**Lipids of adult Drosophila melanogaster heads (wild-type w1118), positive-mode LC-MS**

Heads from one-week-old male and female w1118 flies, a common laboratory wild-type strain, were pooled and extracted with MTBE and methanol. The lipid extracts were analysed by reversed-phase LC-MS/MS in positive ion mode. Whole heads contain the brain together with eyes, cuticle, muscle and fat body.

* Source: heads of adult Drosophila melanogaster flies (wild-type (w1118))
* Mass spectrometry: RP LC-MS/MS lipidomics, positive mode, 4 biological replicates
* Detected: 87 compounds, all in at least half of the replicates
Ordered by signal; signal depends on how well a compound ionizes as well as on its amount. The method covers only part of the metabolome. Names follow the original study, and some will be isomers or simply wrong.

rank	metabolite
1	PE 16:1_18:1
2	PE 16:0_18:1
3	PE 18:2_18:2
4	PE 18:0_18:2
5	PE 18:1_18:2
6	PE 16:1_18:2
7	PE 16:0_16:1
8	PE 18:2_18:3
9	PE 14:0_18:2
10	PE 18:0_18:1
11	PS 36:4
12	PS 36:3
13	PS 36:2
14	LPE 16:0
15	PI 36:4
16	LPE 18:2
17	HexCer 18:1;O2/16:0;O
18	PS 36:6
19	PE 14:0_16:1
20	LPE 18:1
21	PI 34:2
22	PE 18:3_18:3
23	PI 36:5
24	PS 34:2
25	Cer 14:1;O2/22:0
26	PE 16:1_18:3
27	PG 16:0_18:2
28	LPE 16:1
29	LPC 18:2
30	LPC 16:1
31	LPE 18:0
32	SE 28:2/18:1
33	PI 36:2
34	LPC 16:0/0:0
35	LPC 18:1
36	PE 20:0_18:2
37	PI 34:3
38	Cer 14:1;O2/24:0
39	PE 16:0_17:1
40	LPC 18:2/0:0
41	PE 16:1_17:1
42	PE 20:0_18:1
43	PS 34:3
44	PG 18:1_18:2
45	PI 32:1
46	PE 35:1
47	PI 34:1
48	PG 18:2_18:2
49	PG 16:0_18:1
50	Cer 14:1;O2/20:0
51	LPC 18:1/0:0
52	PS 36:5
53	PE 14:0_16:0
54	PE 15:0_16:1
55	PE 14:0_18:3
56	PE 16:0_16:0
57	PG 16:0_16:1
58	SE 28:1/18:1
59	PI 32:2
60	PE 14:0_14:0
61	PE 20:0_18:3
62	PE 34:2
63	PS 32:1
64	PI 36:6
65	LPE 14:0
66	PG 16:1_18:2
67	LPE 18:3
68	PS 34:4
69	PE 34:3
70	SE 29:1/18:2
71	LPC 18:0/0:0
72	PG 16:1_16:1
73	PI 34:4
74	LPC 14:0
75	PS 32:2
76	LPC 16:0
77	LPE 17:1
78	LPE 17:0
79	LPC 15:0/0:0
80	LPE 15:0
81	LPC 18:3
82	LPC 18:0
83	LPC 17:1
84	LPC 17:0/0:0
85	PE O-37:2
86	PE 36:2
87	PE 34:1

Phosphatidylethanolamine species lead the list, most of them carrying 16- and 18-carbon chains with one or two double bonds, the short, fairly unsaturated acyl profile typical of Drosophila membranes. The ceramides are built on a 14-carbon sphingoid base, the characteristic backbone of insect sphingolipids. Ion counts reflect ionization efficiency as well as amount, so comparisons between lipid classes are only approximate.